MT2 (Malonyltransferase) in Glycine max

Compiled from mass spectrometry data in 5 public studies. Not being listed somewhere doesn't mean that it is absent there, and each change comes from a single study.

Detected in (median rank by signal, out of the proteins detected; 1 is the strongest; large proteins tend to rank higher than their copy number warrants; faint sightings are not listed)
- leaf [rank 730 of 4500 (2 studies, 610 to 850)]
- root [rank 1200 of 5500 (1 study)]
- radicle [rank 1100 of 3100 (1 study)]
- alternative protein food [rank 1300 of 4300 (1 study)]